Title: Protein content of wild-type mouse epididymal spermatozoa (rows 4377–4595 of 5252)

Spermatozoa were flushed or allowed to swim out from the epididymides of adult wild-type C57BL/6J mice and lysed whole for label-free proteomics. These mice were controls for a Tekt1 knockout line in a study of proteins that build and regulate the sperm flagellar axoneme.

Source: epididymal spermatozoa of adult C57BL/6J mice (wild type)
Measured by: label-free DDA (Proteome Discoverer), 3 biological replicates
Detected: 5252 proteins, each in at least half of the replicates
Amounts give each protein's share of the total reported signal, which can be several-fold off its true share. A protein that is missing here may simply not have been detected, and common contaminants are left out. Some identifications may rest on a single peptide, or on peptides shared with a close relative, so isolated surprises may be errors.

Fam98b (Protein FAM98B) [Q80VD1] — 1 ppm
Supt6h (Transcription elongation factor SPT6) [Q62383] — 1 ppm
Arpin (Arpin) [Q9D0A3] — 1 ppm
Sft2d3 (Vesicle transport protein SFT2C) [Q9CSV6] — 1 ppm
Recql (ATP-dependent DNA helicase) [E9Q3N0] — 1 ppm
Them6 (Protein THEM6) [Q80ZW2] — 1 ppm
Plxdc2 (Plexin domain-containing protein 2) [Q9DC11] — 1 ppm
Scpep1 (Retinoid-inducible serine carboxypeptidase) [Q920A5] — 1 ppm
Ap3s1 (AP-3 complex subunit sigma-1) [Q9DCR2] — 1 ppm
Smpd3 (Sphingomyelin phosphodiesterase 3) [Q9JJY3] — 1 ppm
Mup6 (Major urinary protein 6) [P02762] — 1 ppm, found in 2 of 3
Nhlrc2 (NHL repeat-containing protein 2) [Q8BZW8] — 1 ppm
Ubqln3 (Ubiquilin-3) [Q8C5U9] — 1 ppm
Smtn (Smoothelin) [D3Z3Q3] — 1 ppm
Gid4 (Glucose-induced degradation protein 4 homolog) [Q9CPY6] — 1 ppm, found in 2 of 3
Fbxl13 (F-box and leucine-rich repeat protein 13) [Q8CDU4] — 1 ppm
Gm45521 (Predicted gene 45521) [A0A1B0GRK0] — 1 ppm
Mr1 (Major histocompatibility complex class I-related protein 1) [Q8HWB0] — 1 ppm
Mettl9 (Protein-L-histidine N-pros-methyltransferase) [Q9EPL4] — 1 ppm
Ern1 (Serine/threonine-protein kinase/endoribonuclease IRE1) [Q9EQY0] — 1 ppm
Piwil1 (Piwi-like protein 1) [Q9JMB7] — 1 ppm
Ogfod3 (2-oxoglutarate and iron-dependent oxygenase domain-containing protein 3) [Q9D136] — 1 ppm
Fthl17b (Ferritin) [A2AHC5] — 1 ppm
Dock2 (Dedicator of cytokinesis protein 2) [Q8C3J5] — 1 ppm
Srsf4 (Serine and arginine-rich splicing factor 4) [Q542V3] — 1 ppm
Egfr (Epidermal growth factor receptor) [Q01279] — 1 ppm
Sirpb1a (Signal-regulatory protein beta 1A) [A0A0A6YYP6] — 1 ppm
Wdr11 (WD repeat domain 11) [G5E8J3] — 0.99 ppm
Zfyve28 (Lateral signaling target protein 2 homolog) [Q6ZPK7] — 0.99 ppm
Aplp2 (Amyloid beta precursor-like protein 2) [Q60709] — 0.99 ppm
Xrn2 (5'-3' exoribonuclease 2) [Q9DBR1] — 0.99 ppm
Agrn (Agrin) [Z4YJS5] — 0.99 ppm
Parva (Alpha-parvin) [Q9EPC1] — 0.99 ppm
Macrod2 (ADP-ribose glycohydrolase MACROD2) [Q3UYG8] — 0.99 ppm, found in 2 of 3
Rp2 (Protein XRP2) [Q9EPK2] — 0.99 ppm
Bzw2 (eIF5-mimic protein 1) [Q91VK1] — 0.98 ppm
Tmem9b (Transmembrane protein 9B) [Q9JJR8] — 0.98 ppm
Mrpl44 (Large ribosomal subunit protein mL44) [Q9CY73] — 0.98 ppm
Tmem37 (Voltage-dependent calcium channel gamma-like subunit) [Q9JJV3] — 0.97 ppm
Smap2 (Stromal membrane-associated protein 2) [Q7TN29] — 0.97 ppm
Scaf11 (SR-related CTD-associated factor 11) [E9PZM7] — 0.97 ppm
Cnn3 (Calponin-3) [Q9DAW9] — 0.97 ppm, found in 2 of 3
Lrrc28 (Leucine-rich repeat-containing protein 28) [Q3TX51] — 0.97 ppm
Sltm (SAFB-like, transcription modulator) [A0A1L1STF9] — 0.97 ppm
Gcc2 (GRIP and coiled-coil domain-containing protein 2) [Q8CHG3] — 0.97 ppm
Arrb1 (Beta-arrestin-1) [E0CY53] — 0.97 ppm
Pyroxd2 (Pyridine nucleotide-disulfide oxidoreductase domain-containing protein 2) [Q3U4I7] — 0.97 ppm
Tax1bp1 (Tax1-binding protein 1 homolog) [Q3UKC1] — 0.97 ppm
Nt5dc3 (5'-nucleotidase domain-containing protein 3) [Q3UHB1] — 0.96 ppm
Rap2b (Ras-related protein Rap-2b) [P61226] — 0.96 ppm
Pfdn4 (Prefoldin subunit 4) [Q3UWL8] — 0.96 ppm
Plcg2 (1-phosphatidylinositol 4,5-bisphosphate phosphodiesterase gamma-2) [Q8CIH5] — 0.96 ppm
Wipi2 (WD repeat domain, phosphoinositide interacting 2) [D3YWK1] — 0.96 ppm
Dnajb14 (DnaJ homolog subfamily B member 14) [Q149L6] — 0.96 ppm
Mfap1b (Microfibrillar-associated protein 1B) [C0HKD9] — 0.96 ppm, found in 2 of 3
Myl4 (Myosin, light polypeptide 4) [Q9CZ19] — 0.95 ppm
Cav2 (Caveolin-2) [Q9WVC3] — 0.95 ppm
Amn1 (Protein AMN1 homolog) [A0A0N4SVR2] — 0.95 ppm
Endog (Endonuclease G, mitochondrial) [O08600] — 0.95 ppm, found in 2 of 3
Bles03 (UPF0696 protein C11orf68 homolog) [Q8VD62] — 0.95 ppm, found in 2 of 3
Gprasp1 (G-protein coupled receptor-associated sorting protein 1) [Q5U4C1] — 0.94 ppm
Stk24 (Serine/threonine-protein kinase 24) [Q99KH8] — 0.94 ppm
Akap1 (A-kinase anchor protein 1, mitochondrial) [O08715] — 0.94 ppm
Gm3739 (Predicted gene 3739) [A0AA74KUR0] — 0.93 ppm
Papss1 (3'-phosphoadenosine 5'-phosphosulfate synthase 1) [Q6NZM8] — 0.93 ppm
Uros (uroporphyrinogen-III synthase) [Q3TPL3] — 0.93 ppm
Cox15 (Heme A synthase COX15) [Q8BJ03] — 0.93 ppm
Fbxo6 (F-box only protein 6) [Q9QZN4] — 0.93 ppm, found in 2 of 3
Plekho2 (Pleckstrin homology domain-containing family O member 2) [Q8K124] — 0.93 ppm
Hs1bp3 (HCLS1 binding protein 3) [A0A1W2P6R8] — 0.93 ppm
Pals2 (Protein PALS2) [Q9JLB0] — 0.93 ppm
Ccdc51 (Mitochondrial potassium channel) [Q3URS9] — 0.93 ppm
Rnf7 (RING-box protein 2) [Q9WTZ1] — 0.92 ppm
Cd80 (T-lymphocyte activation antigen CD80) [Q00609] — 0.92 ppm
Cfap97d1 (Sperm axonemal maintenance protein CFAP97D1) [Q9DAN9] — 0.92 ppm
Tspan15 (Tetraspanin-15) [F7BWT7] — 0.92 ppm
Nt5c3a (Cytosolic 5'-nucleotidase 3A) [Q9D020] — 0.91 ppm
Vps4a (Vacuolar protein sorting-associated protein 4A) [Q8VEJ9] — 0.91 ppm
Fkbpl (FK506-binding protein-like) [O35450] — 0.91 ppm
Hspb8 (Heat shock protein beta-8) [Q9JK92] — 0.91 ppm
Map2k3 (Dual specificity mitogen-activated protein kinase kinase 3) [O09110] — 0.91 ppm
Rpl39 (Large ribosomal subunit protein eL39) [P62892] — 0.91 ppm
Cmc4 (Cx9C motif-containing protein 4) [Q61908] — 0.91 ppm
Rock2 (Rho-associated protein kinase 2) [A0A1Y7VMN0] — 0.91 ppm
Cyb561 (Transmembrane ascorbate-dependent reductase CYB561) [Q60720] — 0.91 ppm
Slc35f6 (Solute carrier family 35, member F6) [A0A0G2JEG3] — 0.9 ppm
Aoc1l3 (Amine oxidase) [Q6WIZ7] — 0.9 ppm
Tnp2 (Nuclear transition protein 2) [P11378] — 0.9 ppm
Wbp2 (WW domain-binding protein 2) [P97765] — 0.9 ppm
Q80W69 (Uncharacterized protein C12orf71 homolog) — 0.9 ppm
Bri3 (Membrane protein BRI3) [P28662] — 0.9 ppm
Mrps17 (Small ribosomal subunit protein uS17m) [Q9CQE3] — 0.9 ppm
Spint2 (Kunitz-type protease inhibitor 2) [Q9WU03] — 0.9 ppm
Ckap5 (Cytoskeleton associated protein 5) [Z4YL78] — 0.9 ppm
Smad4 (Mothers against decapentaplegic homolog 4) [P97471] — 0.9 ppm
Drg2 (Developmentally-regulated GTP-binding protein 2) [Q9QXB9] — 0.9 ppm
Fuom (L-fucose mutarotase) [F6SJM7] — 0.89 ppm
Taf15 (TAF15 RNA polymerase II, TATA box binding protein (TBP)-associated factor) [Q8BQ46] — 0.89 ppm
Lias (Lipoyl synthase, mitochondrial) [Q99M04] — 0.89 ppm
Tppp3 (Tubulin polymerization-promoting protein family member 3) [Q9CRB6] — 0.89 ppm, found in 2 of 3
Ankrd53 (Ankyrin repeat domain 53) [Q9CUG5] — 0.89 ppm
Renbp (N-acylglucosamine 2-epimerase) [A0A8Z1SL50] — 0.89 ppm
Cpped1 (Serine/threonine-protein phosphatase CPPED1) [Q8BFS6] — 0.89 ppm, found in 2 of 3
Drap1 (DR1 associated protein 1) [D3YYC2] — 0.88 ppm
Ctsf (Cathepsin F) [Q9R013] — 0.88 ppm
Myo3b (Myosin-IIIb) [Q1EG27] — 0.88 ppm
Mrpl22 (Large ribosomal subunit protein uL22m) [Q8BU88] — 0.88 ppm
Cd63 (CD63 antigen) [A0A1W2P8C6] — 0.87 ppm, found in 2 of 3
Hebp2 (Heme-binding protein 2) [Q9WU63] — 0.87 ppm
Kdm1a (Lysine (K)-specific demethylase 1A) [G8JL40] — 0.87 ppm
Optn (Optineurin) [Q8K3K8] — 0.87 ppm
Myh15 (Myosin, heavy chain 15) [E9Q264] — 0.87 ppm
Spata9 (Spermatogenesis associated 9) [A0A286YDA1] — 0.87 ppm
Pikfyve (1-phosphatidylinositol-3-phosphate 5-kinase) [D3Z5N5] — 0.87 ppm
Tma7 (Translation machinery-associated protein 7) [Q8K003] — 0.86 ppm
Cd81 (CD81 antigen) [P35762] — 0.86 ppm, found in 2 of 3
Zbtb7a (Zinc finger and BTB domain containing 7a) [D3YVF8] — 0.86 ppm
Lemd3 (LEM domain containing 3) [E9QP59] — 0.86 ppm
Chic2 (Cysteine-rich hydrophobic domain-containing protein 2) [Q9D9G3] — 0.85 ppm
Mocs3 (Adenylyltransferase and sulfurtransferase MOCS3) [A2BDX3] — 0.85 ppm
Gm8024 (Predicted gene 8024) [A0AA74KT10] — 0.85 ppm
Mtrex (Exosome RNA helicase MTR4) [Q9CZU3] — 0.85 ppm
Nup37 (Nucleoporin Nup37) [Q9CWU9] — 0.85 ppm
Srxn1 (Sulfiredoxin-1) [Q9D975] — 0.84 ppm
H2bc21 (Histone H2B type 2-E) [Q64524] — 0.84 ppm
Arg1 (Arginase-1) [Q61176] — 0.84 ppm, found in 2 of 3
Ppp2r5e (Serine/threonine-protein phosphatase 2A 56 kDa regulatory subunit epsilon isoform) [Q61151] — 0.84 ppm
Mfn2 (Mitofusin-2) [Q80U63] — 0.84 ppm
Clip1 (CAP-Gly domain-containing linker protein 1) [Q922J3] — 0.83 ppm
Engase (Cytosolic endo-beta-N-acetylglucosaminidase) [Q8BX80] — 0.83 ppm
Cpne5 (Copine-5) [Q8JZW4] — 0.83 ppm
Tmem41a (Transmembrane protein 41A) [Q9D8U2] — 0.83 ppm
Slc38a2 (Sodium-coupled neutral amino acid symporter 2) [Q8CFE6] — 0.83 ppm
Pex3 (Peroxisomal biogenesis factor 3) [E9QA46] — 0.83 ppm
Hnrnpll (Heterogeneous nuclear ribonucleoprotein L-like) [Q921F4] — 0.83 ppm, found in 2 of 3
Fbxo24 (F-box only protein 24) [Q9D417] — 0.83 ppm, found in 2 of 3
Ccdc60 (Coiled-coil domain-containing protein 60) [Q8C4J0] — 0.83 ppm
Mapk9 (Mitogen-activated protein kinase 9) [Q9WTU6] — 0.83 ppm
Tcn2 (Transcobalamin-2) [O88968] — 0.83 ppm
Krit1 (Krev interaction trapped protein 1) [Q6S5J6] — 0.83 ppm
Calr3 (Calreticulin 3) [Q8BL82] — 0.83 ppm
Serpini2 (Serpin I2) [Q9JK88] — 0.83 ppm
Pmvk (Phosphomevalonate kinase) [D3YXP6] — 0.82 ppm
Ppp1r12b (Protein phosphatase 1 regulatory subunit) [A6H644] — 0.82 ppm, found in 2 of 3
Bfar (Bifunctional apoptosis regulator) [Q8R079] — 0.82 ppm
Spen (Msx2-interacting protein) [Q62504] — 0.82 ppm
Sec24b (SEC24 homolog B, COPII coat complex component) [Q80ZX0] — 0.82 ppm
Adam1a (Disintegrin and metalloproteinase domain-containing protein 1a) [Q60813] — 0.82 ppm
Itga6 (Integrin alpha-6) [Q61739] — 0.82 ppm
Rabgap1 (Rab GTPase-activating protein 1) [A2AWA9] — 0.82 ppm, found in 2 of 3
Tbcc (Tubulin-specific chaperone C) [Q8VCN9] — 0.81 ppm
Ighv1-80 (Immunoglobulin heavy variable 1-80) [A0A075B5Y3] — 0.81 ppm, found in 2 of 3
Stambp (STAM-binding protein) [Q9CQ26] — 0.81 ppm
Luc7l3 (Luc7-like protein 3) [Q5SUF2] — 0.81 ppm
Rft1 (Man(5)GlcNAc(2)-PP-dolichol translocation protein RFT1) [Q8C3B8] — 0.81 ppm
Nck2 (Non-catalytic region of tyrosine kinase adaptor protein 2) [A0A0J9YUK4] — 0.81 ppm
Bcl2l1 (Bcl-2-like protein 1) [Q9QWX2] — 0.81 ppm, found in 2 of 3
Tor4a (Torsin-4A) [Q8BH02] — 0.81 ppm
Cyb561d1 (Probable transmembrane reductase CYB561D1) [A2AE42] — 0.81 ppm
Spats1 (Spermatogenesis-associated serine-rich protein 1) [A2RRY8] — 0.81 ppm
Nsun4 (Sperm head and tail associated protein) [C4P6S0] — 0.81 ppm
Cc2d1b (Coiled-coil and C2 domain containing 1B) [F6XC25] — 0.81 ppm
Plod1 (Procollagen-lysine,2-oxoglutarate 5-dioxygenase 1) [Q9R0E2] — 0.8 ppm
Actbl2 (Beta-actin-like protein 2) [Q8BFZ3] — 0.8 ppm
Hnrnph3 (Heterogeneous nuclear ribonucleoprotein H3) [D3Z3N4] — 0.8 ppm
Pbk (PDZ binding kinase) [D3YVF2] — 0.8 ppm
Arid1a (AT-rich interactive domain-containing protein 1A) [A2BH40] — 0.8 ppm
Mcts1 (Malignant T-cell-amplified sequence 1) [Q9DB27] — 0.8 ppm
Cpxm1 (Probable carboxypeptidase X1) [Q9Z100] — 0.79 ppm, found in 2 of 3
Nsun2 (RNA cytosine C(5)-methyltransferase NSUN2) [Q1HFZ0] — 0.79 ppm
Serpinf1 (Pigment epithelium-derived factor) [P97298] — 0.79 ppm
Gm28042 (Phospholipase A2) [B7ZCM9] — 0.79 ppm
Rpl10l (Large ribosomal subunit protein uL16-like) [P86048] — 0.79 ppm
Nxf1 (Nuclear RNA export factor 1) [Q99JX7] — 0.79 ppm
Mbnl1 (Muscleblind like splicing regulator 1) [A0A0A6YWB0] — 0.79 ppm, found in 2 of 3
Adam39 (A disintegrin and metallopeptidase domain 39) [Q7M762] — 0.79 ppm
Timmdc1 (Complex I assembly factor TIMMDC1, mitochondrial) [Q8BUY5] — 0.78 ppm
Slc5a9 (Sodium/glucose cotransporter 4) [Q8VDT1] — 0.78 ppm
Supt5h (Transcription elongation factor SPT5) [O55201] — 0.78 ppm
Apoc1 (Apolipoprotein C-I) [P34928] — 0.78 ppm
Efemp1 (EGF-containing fibulin-like extracellular matrix protein 1) [Q8BPB5] — 0.78 ppm, found in 2 of 3
Strn4 (Striatin-4) [P58404] — 0.78 ppm
Srsf9 (Serine/arginine-rich splicing factor 9) [Q9D0B0] — 0.77 ppm
Rcc1l (RCC1-like G exchanging factor-like protein) [Q9CYF5] — 0.77 ppm
Epm2aip1 (EPM2A-interacting protein 1) [Q8VEH5] — 0.77 ppm
Osbpl9 (Oxysterol-binding protein) [Q5FWX7] — 0.77 ppm
Vipas39 (Spermatogenesis-defective protein 39 homolog) [Q8BGQ1] — 0.77 ppm
Ndufaf6 (NADH dehydrogenase (ubiquinone) complex I, assembly factor 6) [A2AIL4] — 0.77 ppm, found in 2 of 3
Ccar1 (Cell division cycle and apoptosis regulator protein 1) [Q8CH18] — 0.77 ppm
Rab33b (Ras-related protein Rab-33B) [O35963] — 0.77 ppm, found in 2 of 3
Dnase2a (Deoxyribonuclease-2-alpha) [D3Z512] — 0.77 ppm
Atg3 (Ubiquitin-like-conjugating enzyme ATG3) [Q9CPX6] — 0.76 ppm, found in 2 of 3
Dap (Death-associated protein) [A0A087WR57] — 0.76 ppm, found in 2 of 3
Add3 (Gamma-adducin) [Q9QYB5] — 0.76 ppm, found in 2 of 3
Prpf4 (U4/U6 small nuclear ribonucleoprotein Prp4) [Q9DAW6] — 0.76 ppm
Isg20 (Interferon-stimulated gene 20 kDa protein) [Q9JL16] — 0.76 ppm
Tmtc3 (dolichyl-phosphate-mannose--protein mannosyltransferase) [A0A0R4J173] — 0.76 ppm
Api5 (Apoptosis inhibitor 5) [O35841] — 0.76 ppm, found in 2 of 3
Mrps10 (Small ribosomal subunit protein uS10m) [Q80ZK0] — 0.75 ppm, found in 2 of 3
Cpsf3 (Cleavage and polyadenylation specificity factor subunit 3) [Q9QXK7] — 0.75 ppm
Nt5e (5'-nucleotidase) [Q61503] — 0.75 ppm, found in 2 of 3
Itfg1 (T-cell immunomodulatory protein) [Q99KW9] — 0.75 ppm
Naaa (N-acylethanolamine-hydrolyzing acid amidase) [G3XA18] — 0.75 ppm
Nudt7 (Peroxisomal coenzyme A diphosphatase NUDT7) [Q99P30] — 0.75 ppm
Sec24a (Protein transport protein Sec24A) [Q3U2P1] — 0.74 ppm
Lamc2 (Laminin, gamma 2) [G5E874] — 0.74 ppm
Idua (Iduronidase, alpha-L) [Q8BMG0] — 0.74 ppm
Sap18b (Histone deacetylase complex subunit SAP18) [E9Q317] — 0.74 ppm
Uqcc3 (Ubiquinol-cytochrome-c reductase complex assembly factor 3) [Q8K2T4] — 0.74 ppm
Zcchc8 (Zinc finger CCHC domain-containing protein 8) [Q9CYA6] — 0.74 ppm
Kifc3 (Kinesin-like protein) [E9PWU7] — 0.74 ppm, found in 2 of 3
Ift172 (Intraflagellar transport protein 172 homolog) [Q6VH22] — 0.74 ppm
Baiap2 (BAR/IMD domain-containing adapter protein 2) [B1AZ46] — 0.74 ppm, found in 2 of 3
Necap1 (Adaptin ear-binding coat-associated protein 1) [Q9CR95] — 0.74 ppm
Coq5 (2-methoxy-6-polyprenyl-1,4-benzoquinol methylase, mitochondrial) [Q9CXI0] — 0.73 ppm
Brcc3 (Lys-63-specific deubiquitinase BRCC36) [P46737] — 0.73 ppm, found in 2 of 3
Atp9a (Phospholipid-transporting ATPase) [Q8C288] — 0.73 ppm
Apod (Apolipoprotein D) [P51910] — 0.73 ppm
Mrpl18 (Large ribosomal subunit protein uL18m) [Q9CQL5] — 0.73 ppm